# Traumatic acid

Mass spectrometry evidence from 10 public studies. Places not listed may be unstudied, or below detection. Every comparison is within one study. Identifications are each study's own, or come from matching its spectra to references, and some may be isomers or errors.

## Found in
- blood serum (Mus musculus)  2 studies
- jejunum lumen (Homo sapiens)  1 study
- intestinal lumen (Homo sapiens)  1 study
- stool (Homo sapiens)  1 study
- urine (Homo sapiens)  1 study
- saliva (Homo sapiens)  1 study
- hippocampus (Mus musculus)  1 study
- hypothalamus (Mus musculus)  1 study
- medulla (Mus musculus)  1 study
- midbrain (Mus musculus)  1 study
- olfactory bulb (Mus musculus)  1 study
- pons (Mus musculus)  1 study
- thalamus (Mus musculus)  1 study
- basal ganglia (Mus musculus)  1 study
- liver (Mus musculus)  1 study
- cecal contents (Mus musculus)  1 study
- cecal contents (Mus musculus with Eggerthella lenta)  1 study
- large intestine contents (Mus musculus)  1 study
- large intestine contents (Mus musculus with Eggerthella lenta)  1 study
- small intestine contents (Mus musculus)  1 study
- small intestine contents (Mus musculus with Eggerthella lenta)  1 study
- feces (Mus musculus)  1 study
- urine (Rattus norvegicus)  1 study